== sra (Stationary-phase-induced ribosome-associated protein) in Escherichia coli ==

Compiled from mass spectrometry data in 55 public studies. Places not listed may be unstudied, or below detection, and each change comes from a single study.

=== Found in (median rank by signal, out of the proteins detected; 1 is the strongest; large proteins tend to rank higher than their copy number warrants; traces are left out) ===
  cultured cells (Escherichia coli with Escherichia phage hildybeyeler); rank 190 of 2400 (1 study)
  biofilm; rank 220 of 2100 (2 studies, 42 to 400)
  cultured cells (Escherichia coli with Eggerthella lenta); rank 290 of 1300 (1 study)
  cultured cells; rank 530 of 1800 (46 studies, middle half 290 to 880)
  cultured cells (Escherichia coli with Piromyces finnis); rank 910 of 1600 (1 study)

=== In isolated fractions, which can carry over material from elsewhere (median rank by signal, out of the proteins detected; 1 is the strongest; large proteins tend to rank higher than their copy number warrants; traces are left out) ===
  cultured cells, soluble high molecular weight fraction; rank 55 of 1800 (1 study)
  cultured cells, biomineralized gold nanoparticles; rank 40 of 230 (1 study)
  cultured cells, protein aggregates; rank 320 of 2400 (1 study)
  cultured cells, insoluble fraction; rank 470 of 2000 (2 studies, 390 to 550)
  cultured cells, soluble fraction; rank 520 of 2100 (1 study)

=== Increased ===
  editing-deficient IleRS vs wild-type IleRS, both with clpB deletion and valine added — Escherichia coli K-12 cells — 1.8× (n=4)
  editing-deficient IleRS vs wild-type IleRS, both with clpB deletion and norvaline added — Escherichia coli K-12 cells — 2× (n=4)
  valine added vs no addition, editing-deficient IleRS with clpB deletion — Escherichia coli K-12 cells — 1.8× (n=4)
  norvaline added vs no addition, editing-deficient IleRS with clpB deletion — Escherichia coli K-12 cells — 2× (n=4); this study has 2 more such comparisons
  fur deletion vs wild type, anaerobic growth — uropathogenic Escherichia coli CFT073 cells grown in MOPS glucose minimal medium — 2× (n=3)
  aerobic vs anaerobic growth, wild type — uropathogenic Escherichia coli CFT073 cells grown in MOPS glucose minimal medium — 1.6× (n=3)
  carbon starvation (4 h in M9 salts without carbon) vs exponential growth in LB — Escherichia coli K-12 cultures grown in LB — 2.6× (n=2)
  exponential phase vs lag phase — Escherichia coli K-12 DH5α cells grown in M9LB medium — 2.5× (n=3)
  exponential phase vs lag phase — OOPS interphase (protein-RNA adducts) from UV-cross-linked Escherichia coli K-12 DH5α cells grown in M9LB medium — 2× (n=3)
  early stationary phase vs exponential phase — OOPS interphase (protein-RNA adducts) from UV-cross-linked Escherichia coli K-12 DH5α cells grown in M9LB medium — 1.4× (n=3)
  2,2'-dipyridyl (iron chelation) vs no chelator, in tusA deletion — Escherichia coli BW25113 cells grown anaerobically in LB with nitrate — 1.7× (n=3)
  argR deletion vs wild type, both in glucose plus L-arginine — Escherichia coli BW25113 cells grown in M9 minimal medium — 2.1× (n=3)

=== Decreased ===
  dnaKJ deletion vs wild type — Escherichia coli MG1655 cells grown in LB — 3× (n=2)
  dnaKJ and lon deletion vs wild type — Escherichia coli MG1655 cells grown in LB — 2.2× (n=2)
  90 min outgrowth vs stationary phase (0 min) — Escherichia coli K-12 cells growing in LB — 2.7× (n=2)
  hfq deletion vs wild type — Escherichia coli K-12 MG1655 cells grown in Gutnick minimal medium and nitrogen-starved for 24 h — 1.7× (n=3)
  nitroxoline-resistant mutant M10 vs wild type — Escherichia coli ATCC 25922 grown to early stationary phase in Mueller-Hinton broth — 3.4× (n=4)
  tusA deletion vs wild type — Escherichia coli BW25113 cells grown anaerobically in LB with nitrate — 2.9× (n=3)
  mnmA deletion vs wild type — Escherichia coli BW25113 cells grown anaerobically in LB with nitrate — 2× (n=3)
  corramycin (0.125x MIC) vs DMSO — Escherichia coli ATCC 25922 cells grown in LB to early stationary phase — 1.8× (n=4)
  K4M* strain vs K4e parental strain — engineered formatotrophic Escherichia coli K4 strains — 3× (n=3)
  evolved K4Me1 vs K4e parental strain — engineered formatotrophic Escherichia coli K4 strains — 3.9× (n=3)
  evolved K4Me2 vs K4e parental strain — engineered formatotrophic Escherichia coli K4 strains — 3.5× (n=3)
  glucose plus casamino acids vs glucose only, wild type — Escherichia coli BW25113 cells grown in M9 minimal medium — 2.3× (n=3)
  tolC ybjP double deletion vs wild type, exponential phase — Escherichia coli BW25113 cells grown in Mueller Hinton broth, exponential phase — 3.1× (n=3)

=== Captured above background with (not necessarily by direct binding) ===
  Resc4 pull-down vs column without bait — soluble lysate of Escherichia coli on Ni-NTA columns — quantified only in Resc4 bait (n=2)
  DXPS-ABP 1 adduct pull-down vs biotin control — pull-downs from Escherichia coli MG1655 lysate with immobilized DXPS-ABP 1 adducts — 3.4× (n=3, technical repeats)

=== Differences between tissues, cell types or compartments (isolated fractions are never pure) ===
  Tris/Triton X-100-soluble fraction vs Tris-soluble fraction — Escherichia coli K-12 MG1655 cells grown in LB to early stationary phase — 3.7× higher (n=3)